## Large ribosomal subunit protein uL16 (rplP), Proteus mirabilis

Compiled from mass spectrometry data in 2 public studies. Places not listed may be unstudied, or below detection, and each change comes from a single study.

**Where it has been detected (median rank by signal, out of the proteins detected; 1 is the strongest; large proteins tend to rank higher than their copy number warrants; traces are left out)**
* biofilm (Proteus mirabilis with Escherichia coli with Enterococcus faecalis): no. 200 of 5700 (1 study)
* biofilm (Proteus mirabilis with Escherichia coli): no. 190 of 5300 (1 study)
* cultured cells: no. 120 of 1700 (1 study)
* biofilm (Proteus mirabilis with Enterococcus faecalis): no. 220 of 5000 (1 study)